Whole-blood metabolite changes in healthy young women after exhaustive cycle exercise (dried blood spots, reversed-phase panel)

Healthy women aged 18 to 35 completed an incremental cycle ergometer test to exhaustion. Volumetric dried blood spots were collected at rest and one minute after the test ended. A targeted reversed-phase LC-MS panel was quantified with isotope-labelled standards.

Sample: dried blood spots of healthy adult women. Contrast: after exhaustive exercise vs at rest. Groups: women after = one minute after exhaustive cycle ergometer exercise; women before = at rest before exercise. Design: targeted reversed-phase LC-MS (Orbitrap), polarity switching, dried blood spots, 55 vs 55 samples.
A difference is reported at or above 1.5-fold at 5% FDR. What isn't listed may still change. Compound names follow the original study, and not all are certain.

Of 62 compounds tested, 1 was higher and none lower in “women after” than in “women before”.

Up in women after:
- Succinic acid: 2x, 54/55 agree

Succinate, a citric acid cycle intermediate that working muscle releases under high-intensity exercise, is the metabolite in this panel that passes the test for a rise, at about twofold.